Homo sapiens PEBP4 (Phosphatidylethanolamine-binding protein 4)

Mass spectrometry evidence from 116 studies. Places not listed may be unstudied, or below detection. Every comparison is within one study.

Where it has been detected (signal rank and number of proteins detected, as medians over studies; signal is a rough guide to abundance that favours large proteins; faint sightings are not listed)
• semen | no. 56 of 1300 (2 studies, 21 to 90)
• seminal plasma | no. 38 of 460 (2 studies, 18 to 57)
• tear fluid | no. 170 of 2400 (7 studies, 100 to 1700)
• tear fluid and conjunctival cells | no. 140 of 1100 (1 study)
• aqueous humor | no. 160 of 740 (6 studies, 120 to 220)
• cerebrospinal fluid | no. 210 of 720 (29 studies, middle half 160 to 240)
• vitreous humor | no. 190 of 600 (4 studies, 150 to 280)
• bronchoalveolar lavage fluid | no. 460 of 1900 (4 studies, 190 to 990)
• urine | no. 460 of 1300 (10 studies, middle half 400 to 690)
• surgical drain fluid | no. 560 of 1700 (1 study)
• blood plasma | no. 430 of 840 (7 studies, 310 to 570)
• sperm | no. 870 of 3300 (8 studies, middle half 300 to 1400)
• prostate | no. 820 of 2500 (1 study)
• type 2 skeletal muscle fibers | no. 960 of 1900 (1 study)
• ocular surface | no. 910 of 1600 (1 study)
• sputum | no. 1000 of 1900 (2 studies, 930 to 1200)
• skeletal muscle | no. 1700 of 4700 (3 studies, 710 to 2400)
• amniotic fluid | no. 1100 of 1800 (1 study)
• thyroid | no. 1300 of 2200 (1 study)
• type 1 skeletal muscle fibers | no. 1300 of 1900 (1 study)
• uterine fluid | no. 1600 of 2400 (1 study)
• soleus muscle | no. 2100 of 3600 (1 study)
• aortic valve | no. 2200 of 3800 (1 study)
• muscle-tendon tissue | no. 2000 of 3000 (1 study)
• kidney tubulointerstitium | no. 3000 of 6800 (1 study)
• kidney | no. 2300 of 3500 (2 studies, 1400 to 3100)
• kidney tubules | no. 2900 of 5000 (1 study)
• carotid atherosclerotic plaque | no. 2800 of 4400 (1 study)
• thyroid gland | no. 2800 of 4000 (1 study)

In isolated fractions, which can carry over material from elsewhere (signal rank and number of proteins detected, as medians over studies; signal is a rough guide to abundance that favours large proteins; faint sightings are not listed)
• bronchoalveolar lavage fluid, depleted of abundant proteins | no. 80 of 720 (1 study)
• urine, extracellular vesicles | no. 190 of 2700 (3 studies, 160 to 220)
• cerebrospinal fluid, depleted of abundant proteins | no. 140 of 750 (3 studies, 130 to 230)
• aqueous humor, depleted of abundant proteins | no. 120 of 530 (1 study)
• cerebrospinal fluid, bead-enriched fraction | no. 160 of 880 (1 study)
• blood plasma, depleted of abundant proteins | no. 340 of 1900 (4 studies, 170 to 470)

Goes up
• about 31-33 weeks vs about 20 weeks of gestation, in albumin-depleted amniotic fluid from pregnant women: 3.6x (n=7)
• about 31-33 weeks vs about 26 weeks of gestation, in albumin-depleted amniotic fluid from pregnant women: 3.2x (n=7)
• 4 months after COVID-19 vs acute phase, in serum from human adults depleted of abundant proteins: 2.4x (n=16)
• CKD stage 5 vs healthy controls, in urine of adult people: 25x (n=6)
• CKD stage 5 vs CKD stage 1, in urine of adult people: 9.4x (n=9)
• recipients 4 weeks after transplantation vs donors before transplantation, in urine of people in living kidney transplantation: 5.2x (n=23)
• recipients 1 year after transplantation vs donors before transplantation, in urine of people in living kidney transplantation: 4.9x (n=4)

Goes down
• immediately after sprint-interval exercise vs before exercise, in blood plasma of adults undergoing sprint-interval exercise: 1.5x (n=8)
• COVID-19 patients vs healthy controls, in high-abundance-protein-depleted serum from adult humans: 1.7x (n=7)
• subarachnoid hemorrhage vs control, in cerebrospinal fluid from human patients: 1.5x (n=4)
• postoperative leakage vs no leakage, day 3 after surgery, in postoperative abdominal drain fluid from patients after pancreatic surgery: 1.9x (n=14)
• Sjögren's syndrome dry eye vs healthy subjects, in tear fluid collected on Schirmer strips from human adults: 3.4x (n=6)

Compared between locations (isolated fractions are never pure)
• heparin cation exchange peak vs protein extract, in guanidine-HCl extracts of thoracic aortic aneurysm tissue from patients: 15x higher (n=4)
• extracellular vesicles vs input CSF, in Homo sapiens cerebrospinal fluid: 4.7x lower (n=2, technical repeats)
• type II vs type I fibers, before training, in Homo sapiens skeletal muscle: 2.1x higher (n=12)